motC (MotC), Pseudomonas aeruginosa

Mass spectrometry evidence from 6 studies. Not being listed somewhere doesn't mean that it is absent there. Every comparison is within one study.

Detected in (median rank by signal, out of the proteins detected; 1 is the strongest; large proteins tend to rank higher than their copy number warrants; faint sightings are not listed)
cultured cells (Pseudomonas aeruginosa with Pseudomonas phage WCHPA-P1)	no. 1400 of 3400 (1 study)
cultured cells (Pseudomonas aeruginosa with Pseudomonas phage phiKZ)	no. 1500 of 3000 (2 studies, 650 to 2300)
cultured cells	no. 1900 of 4000 (4 studies, 1900 to 2200)

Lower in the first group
Pseudomonas aeruginosa UCBPP-PA14 cells in MOPS minimal medium; nutrient-replete growth vs 48 h nitrogen starvation: 2.1-fold (n=4)